# PM20D2 – Xaa-Arg dipeptidase in Homo sapiens (entries 1 to 239 of 479)

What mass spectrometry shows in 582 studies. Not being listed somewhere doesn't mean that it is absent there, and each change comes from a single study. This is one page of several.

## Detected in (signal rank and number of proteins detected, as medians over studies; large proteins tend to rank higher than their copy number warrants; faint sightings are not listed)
- EOL-1 cells — rank 540 of 5900 (1 study)
- OPM-2 cells — rank 700 of 8100 (1 study)
- soleus muscle — rank 620 of 5800 (1 study)
- OCI-AML2 cells — rank 680 of 5200 (2 studies, 630 to 730)
- PL-21 cells — rank 850 of 5700 (1 study)
- ME-1 cells — rank 920 of 5800 (1 study)
- VCaP cells — rank 960 of 6300 (2 studies, 610 to 1300)
- PLB-985 cells — rank 950 of 5900 (1 study)
- SNU-C5 cells (Homo sapiens with Escherichia coli) — rank 1200 of 9100 (1 study)
- iPSC-derived retinal pigment epithelium — rank 1100 of 7600 (1 study)
- NCI-H929 cells — rank 1200 of 8500 (1 study)
- LX-2 cells — rank 1200 of 7300 (2 studies, 1000 to 1300)
- SNU-C5 cells — rank 1200 of 8000 (1 study)
- MOLM-13 cells — rank 1100 of 5800 (3 studies, 120 to 1700)
- MM.1S cells — rank 1100 of 5600 (8 studies, middle half 850 to 1300)
- U1 cells (Homo sapiens with Human immunodeficiency virus 1) — rank 1200 of 6400 (1 study)
- Ewing sarcoma cells — rank 1300 of 7300 (1 study)
- HL-60 cells — rank 1100 of 5400 (5 studies, 1000 to 1300)
- U937 cells — rank 1200 of 5800 (5 studies, 650 to 1300)
- leukemic stem/progenitor cells — rank 1400 of 7800 (1 study)
- KG-1a cells — rank 1200 of 6000 (1 study)
- GSC456 glioblastoma stem cells — rank 1400 of 7000 (1 study)
- LP-1 cells — rank 1500 of 8100 (1 study)
- prostate tumor orthograft (Homo sapiens with Mus musculus) — rank 940 of 3000 (1 study)
- RS4;11 cells — rank 1300 of 5800 (1 study)
- B-ALL cells — rank 760 of 1800 (1 study)
- Kasumi-1 cells — rank 1200 of 4200 (3 studies, 950 to 1300)
- mobilized peripheral blood CD34+ cells — rank 1700 of 8300 (1 study)
- MM6 cells — rank 1400 of 5900 (1 study)
- NALM-6 cells — rank 1700 of 8100 (1 study)
- HEK293 cells — rank 1500 of 6000 (47 studies, middle half 1300 to 1900)
- OCI-AML5 cells — rank 1500 of 5900 (1 study)
- Mono-Mac-6 cells — rank 1500 of 6000 (1 study)
- pancreatic neuroendocrine neoplasm — rank 1700 of 7000 (1 study)
- neuroepithelial stem cells — rank 1100 of 3200 (1 study)
- 293T cells (Homo sapiens with Severe acute respiratory syndrome coronavirus 2) — rank 1800 of 7600 (1 study)
- THP-1 cells — rank 1600 of 6100 (9 studies, middle half 1400 to 2900)
- cultured cancer cells — rank 1900 of 8300 (1 study)
- RCC4 cells — rank 1700 of 6300 (1 study)
- Jurkat cells — rank 1700 of 6300 (16 studies, middle half 1400 to 2400)
- ML-2 cells — rank 1600 of 5800 (1 study)
- SaOS-2 cells — rank 1500 of 5400 (2 studies, 1200 to 1900)
- H1299 cells — rank 1800 of 7300 (3 studies, 1100 to 2400)
- Huh7 xenograft tumor (Homo sapiens with Mus musculus) — rank 1400 of 4400 (1 study)
- SKM-1 cells — rank 1600 of 6000 (1 study)
- lymphoma cell lines — rank 2000 of 9100 (1 study)
- ALL-SIL cells — rank 1200 of 3300 (1 study)
- differentiated neural progenitor cells — rank 1700 of 5900 (1 study)
- mammary xenograft tumor (Homo sapiens with Mus musculus) — rank 2000 of 8300 (1 study)
- MOLT-4 cells — rank 1600 of 5600 (2 studies, 1600 to 1700)
- SW1463 cells — rank 2100 of 8600 (1 study)
- QBI-293 cells — rank 1900 of 7000 (1 study)
- bone marrow plasma cells — rank 1600 of 4900 (2 studies, 1100 to 2000)
- Merkel cell carcinoma xenograft tumor (Homo sapiens with Mus musculus) — rank 2300 of 11000 (1 study)
- prostate cancer organoids — rank 1900 of 7100 (1 study)
- T-ALL cells — rank 2000 of 7500 (1 study)
- HEK293 Flp-In cells — rank 2100 of 8400 (1 study)
- SW620 cells — rank 1900 of 6700 (4 studies, 1500 to 3200)
- Flp-In T-REx 293 cells — rank 2100 of 8300 (1 study)
- TEX cells — rank 1900 of 6800 (1 study)
- LS180 cells — rank 2500 of 11000 (1 study)
- A549 cells (Homo sapiens with Simian adenovirus Y25 with Severe acute respiratory syndrome coronavirus 2) — rank 1900 of 6400 (1 study)
- Ewing sarcoma xenograft tumors (Homo sapiens with Mus musculus) — rank 1800 of 5600 (1 study)
- T-REx-293 cells — rank 2000 of 7100 (2 studies, 1500 to 2500)
- skeletal muscle — rank 1700 of 4900 (2 studies, 540 to 2800)
- KMS-34 cells — rank 1600 of 4700 (1 study)
- MAST109 cells — rank 2200 of 8700 (1 study)
- AML blasts — rank 1800 of 5800 (2 studies, 1100 to 2500)
- OE33 cells — rank 1800 of 5500 (1 study)
- JJN-3 cells — rank 2200 of 8400 (1 study)
- acute myeloid leukemia cells — rank 1600 of 4300 (1 study)
- RC-K8 cells — rank 2200 of 7800 (1 study)
- AML cells — rank 1900 of 5800 (4 studies, 1700 to 2900)
- GP2d cells — rank 2000 of 6200 (1 study)
- SEM cells — rank 2200 of 8100 (1 study)
- AMO-1 cells — rank 1600 of 3900 (2 studies, 950 to 2200)
- choroid plexus organoids — rank 2000 of 6300 (1 study)
- Calu-3 cells (Homo sapiens with Severe acute respiratory syndrome coronavirus 2) — rank 2200 of 7400 (4 studies, 1800 to 2400)
- Ramos cells — rank 1900 of 5500 (4 studies, 950 to 2900)
- LS174T cells — rank 1800 of 4700 (2 studies, 1600 to 1900)
- OV81.2 cells — rank 2200 of 7200 (1 study)
- CD34+ bone marrow cells — rank 1600 of 4100 (1 study)
- cervical squamous cell carcinoma cells — rank 2000 of 6300 (1 study)
- MCF10A cells — rank 2200 of 7200 (5 studies, 2000 to 4300)
- H441 cells — rank 2300 of 7700 (2 studies, 2000 to 2500)
- SUM159PT cells — rank 2100 of 6400 (3 studies, 1500 to 2800)
- P12-ICHIKAWA cells — rank 1500 of 3300 (1 study)
- OCI-Ly1 cells — rank 2300 of 7900 (1 study)
- A673 cells — rank 2000 of 5900 (2 studies, 1400 to 2600)
- Mast97 cells — rank 2400 of 8700 (1 study)
- NB4 cells — rank 1800 of 4900 (2 studies, 1300 to 2400)
- SW480 cells — rank 2200 of 6900 (7 studies, 1600 to 3000)
- HEK293T cells — rank 2000 of 5600 (38 studies, middle half 1400 to 2500)
- KARPAS-45 cells — rank 1500 of 3400 (1 study)
- KCNR cells — rank 2500 of 8700 (1 study)
- KG-1 cells — rank 2100 of 6000 (1 study)
- ovary — rank 1600 of 3600 (2 studies, 740 to 2500)
- 293T cells — rank 2000 of 5400 (2 studies, 1800 to 2200)
- iPSC-derived cardiomyocytes — rank 2100 of 6300 (2 studies, 1100 to 3200)
- HEK293A cells — rank 1800 of 4400 (1 study)
- KBM-7 cells — rank 2400 of 7500 (1 study)
- Flp-In 293 cells — rank 2400 of 7700 (1 study)
- CHLA-266 cells — rank 1400 of 2700 (1 study)
- intestinal organoid monolayers (Homo sapiens with microbial community) — rank 2200 of 6300 (1 study)
- CD34+ hematopoietic stem/progenitor cells — rank 2300 of 7000 (1 study)
- U251 cells — rank 2300 of 6600 (2 studies, 2100 to 2400)
- H1792 cells — rank 1500 of 2900 (1 study)
- NCI-H2030 cells — rank 2100 of 5600 (2 studies, 2100 to 2200)
- HCT116 cells — rank 2200 of 5800 (27 studies, middle half 1800 to 2400)
- intestinal epithelial cell monolayers — rank 2100 of 5500 (1 study)
- colorectal cancer organoids — rank 2300 of 6200 (3 studies, 1300 to 3100)
- A431/CCKBR cells — rank 1700 of 3500 (1 study)
- SIG-M5 cells — rank 2200 of 5800 (1 study)
- OCI cells — rank 1600 of 2900 (1 study)
- U-87 MG cells — rank 2500 of 7400 (1 study)
- Panc 10.05 cells — rank 2200 of 5500 (1 study)
- OVCAR-8 cells — rank 2400 of 6300 (2 studies, 1500 to 3200)
- Expi293F cells — rank 1700 of 3400 (1 study)
- SU-DIPGXIII cells — rank 1500 of 2600 (1 study)
- H1688 cells — rank 1400 of 2200 (1 study)
- liver metastasis — rank 2500 of 7000 (1 study)
- HMy2.C1R cells — rank 2600 of 7700 (1 study)
- MV4-11 cells — rank 2400 of 6700 (4 studies, 1700 to 4500)
- RKO cells — rank 2300 of 5900 (7 studies, 1700 to 3500)
- PeTa cells — rank 1800 of 3700 (1 study)
- C1R cells — rank 1400 of 2200 (1 study)
- astrocytes — rank 1500 of 2400 (1 study)
- HPDE cells — rank 1500 of 2500 (1 study)
- Patu-T cells — rank 1600 of 2800 (1 study)
- RPMI-8226 cells — rank 2400 of 6200 (2 studies, 2200 to 2600)
- LS1034 cells — rank 2700 of 7900 (1 study)
- A2780 cells — rank 2600 of 7300 (3 studies, 2400 to 3300)
- HFFF2 cells — rank 2500 of 6700 (1 study)
- retinal pigment epithelium — rank 2600 of 7100 (1 study)
- pancreatic cancer cells — rank 2600 of 7000 (2 studies, 1700 to 3400)
- Calu-3 cells — rank 2700 of 7400 (2 studies, 2400 to 2900)
- Huh7 cells (Homo sapiens with Severe acute respiratory syndrome coronavirus 2) — rank 2700 of 7600 (1 study)
- low-grade serous ovarian carcinoma cell lines — rank 2300 of 5500 (1 study)
- MOLT-16 cells — rank 1800 of 3400 (1 study)
- HCT-15 cells — rank 2400 of 5900 (2 studies, 2100 to 2800)
- pancreatic islets — rank 2200 of 4700 (3 studies, 21 to 3000)
- PSN1 cells — rank 3000 of 8900 (1 study)
- Caco-2 cells (Homo sapiens with Severe acute respiratory syndrome coronavirus 2) — rank 2300 of 5100 (4 studies, 1900 to 2400)
- SNU-423 cells — rank 2600 of 6600 (1 study)
- Caco-2 cells — rank 2300 of 4900 (6 studies, 1700 to 3500)
- sperm — rank 2300 of 5000 (4 studies, 1800 to 2900)
- Burkitt lymphoma tumor — rank 2300 of 4900 (1 study)
- EA.hy926 cells — rank 2900 of 7900 (2 studies, 1800 to 4000)
- cartilage chondrocytes — rank 1800 of 3100 (1 study)
- prostate — rank 1700 of 2500 (3 studies, 860 to 2700)
- COR-L24 cells — rank 3000 of 8500 (1 study)
- HAP1 cells — rank 2800 of 7100 (11 studies, middle half 2200 to 3600)
- colon organoids — rank 2900 of 7500 (1 study)
- MIA PaCa-2 cells — rank 2600 of 6100 (8 studies, middle half 2500 to 2900)
- colorectal tumor — rank 3300 of 10000 (1 study)
- IGROV1 cells — rank 2400 of 5200 (1 study)
- enteroids — rank 2700 of 6300 (1 study)
- GAMG cells — rank 2800 of 7000 (2 studies, 2100 to 3500)
- A1847 cells — rank 2200 of 4400 (1 study)
- NB1 cells — rank 3100 of 8300 (2 studies, 2500 to 3600)
- TT cells — rank 3000 of 8100 (1 study)
- MKL-1 cells (Homo sapiens with Merkel cell polyomavirus) — rank 2100 of 3900 (1 study)
- SK-OV-3 cells — rank 2300 of 4900 (1 study)
- MDA-MB-468 cells — rank 2600 of 6200 (4 studies, 1600 to 3700)
- HT-29 cells — rank 2900 of 7500 (5 studies, 2100 to 3600)
- BE(2)-C cells — rank 2500 of 5400 (2 studies, 2000 to 3000)
- CaOV3 cells — rank 2400 of 5000 (1 study)
- A431 cells — rank 3000 of 7900 (3 studies, 1600 to 3100)
- SK-N-BE(2) cells (Homo sapiens with Human alphaherpesvirus 3) — rank 2600 of 5600 (1 study)
- interventricular septum — rank 2500 of 5400 (1 study)
- CCRF-CEM cells — rank 2100 of 3600 (1 study)
- PC-3 cells — rank 3000 of 7500 (5 studies, 1700 to 5400)
- cultured breast cell line — rank 2900 of 6900 (1 study)
- imBMEP-A cells — rank 2100 of 3500 (1 study)
- jejunal enteroids — rank 2800 of 6700 (1 study)
- pancreas — rank 2800 of 6200 (3 studies, 1800 to 3200)
- colon cancer cells — rank 2700 of 6100 (1 study)
- NCI-H1568 cells — rank 3000 of 7200 (1 study)
- SK-N-BE(2) cells — rank 2800 of 6600 (2 studies, 2500 to 3200)
- NCI-H660 cells — rank 3400 of 9500 (1 study)
- HepG2 cells — rank 2900 of 6700 (17 studies, middle half 2500 to 3200)
- glioblastoma cells — rank 2600 of 5400 (2 studies, 1600 to 3600)
- tumor — rank 2800 of 6200 (1 study)
- Hep3B2.1-7 cells — rank 2900 of 6600 (1 study)
- cancer cell lines — rank 2900 of 6900 (2 studies, 2100 to 3700)
- T2 cells — rank 2400 of 4700 (1 study)
- keratinocytes — rank 2300 of 4200 (1 study)
- intrahepatic cholangiocarcinoma cell lines — rank 1800 of 2700 (1 study)
- DU145 cells — rank 2800 of 6200 (2 studies, 2600 to 2900)
- OCI-AML3 cells — rank 2800 of 6000 (1 study)
- umbilical vein endothelial cells — rank 2400 of 4700 (2 studies, 1400 to 3500)
- NCI-H292 cells — rank 2800 of 6000 (1 study)
- bladder cancer cell lines — rank 2500 of 4900 (1 study)
- SCaBER cells — rank 2600 of 5400 (1 study)
- SD-1 cells — rank 2700 of 5700 (1 study)
- MDA-MB-231 cells — rank 2900 of 6300 (14 studies, middle half 2100 to 3800)
- peripheral blood leukemia cells — rank 2700 of 5600 (3 studies, 2600 to 2800)
- U2OS cells — rank 3100 of 7000 (10 studies, middle half 2900 to 3200)
- WaGa cells (Homo sapiens with Merkel cell polyomavirus) — rank 2400 of 4200 (1 study)
- ARPE-19 cells — rank 3000 of 6600 (2 studies, 2900 to 3100)
- cerebral organoids — rank 3200 of 7500 (3 studies, 2200 to 4600)
- Huh7 cells — rank 3200 of 7600 (7 studies, 2100 to 3700)
- peripheral blood leukocytes — rank 2400 of 4100 (1 study)
- HepAD38 cells — rank 2500 of 4400 (1 study)
- H460 cells — rank 3000 of 6500 (1 study)
- A549-ACE2 cells (Homo sapiens with Severe acute respiratory syndrome coronavirus 2) — rank 2800 of 5700 (3 studies, 2000 to 3200)
- LGG275 astrocytoma cells — rank 2700 of 5300 (1 study)
- tumor pericytes — rank 2800 of 5600 (1 study)
- A549 cells — rank 3200 of 7200 (19 studies, middle half 2800 to 3700)
- SKOV3-IP1 cells — rank 3000 of 6300 (1 study)
- neutrophils — rank 2700 of 5000 (1 study)
- RPTEC/TERT1 cells — rank 2400 of 4000 (1 study)
- HPB-ALL cells — rank 2200 of 3200 (1 study)
- peripheral blood AML blasts — rank 2800 of 5500 (1 study)
- OECM-1 cells — rank 3100 of 6700 (1 study)
- mesangial cells — rank 3100 of 6800 (1 study)
- B cells — rank 2700 of 4900 (2 studies, 1600 to 3700)
- A549-hACE2 cells (Homo sapiens with Severe acute respiratory syndrome coronavirus 2) — rank 3100 of 6700 (1 study)
- low-density neutrophils — rank 2100 of 3100 (1 study)
- transplanted colon organoids — rank 2600 of 4700 (1 study)
- DLD-1 cells — rank 3400 of 7800 (4 studies, 1900 to 4300)
- A549-ACE2 cells (Homo sapiens with Severe acute respiratory syndrome-related coronavirus) — rank 2900 of 5700 (1 study)
- LPS141 cells — rank 3100 of 6600 (1 study)
- neural progenitor cells — rank 2900 of 5700 (1 study)
- articular chondrocytes — rank 3300 of 7200 (1 study)
- HSB-2 cells — rank 2200 of 3300 (1 study)
- cardiac organoids — rank 3200 of 6600 (1 study)
- A549-ACE2 cells — rank 3000 of 5700 (3 studies, 2200 to 3500)
- SH-SY5Y cells — rank 3500 of 8000 (8 studies, middle half 3100 to 4700)
- A549 cells (Homo sapiens with Influenza B virus) — rank 2900 of 5300 (1 study)
- glioma stem cells — rank 3600 of 8500 (2 studies, 1500 to 5800)
- colon goblet cells — rank 3200 of 6800 (1 study)
- OV231 cells — rank 3400 of 7200 (1 study)
- UM-UC-3 cells — rank 2800 of 5200 (1 study)
- midbrain organoids — rank 3100 of 6300 (1 study)
- A549-hACE2 cells — rank 3300 of 6700 (1 study)
- A549 cells (Homo sapiens with Human adenovirus C serotype 5) — rank 3000 of 5600 (1 study)
- Huh7 cells (Homo sapiens with SARS coronavirus) — rank 3200 of 6500 (1 study)
- EBC-1 cells — rank 3300 of 7100 (1 study)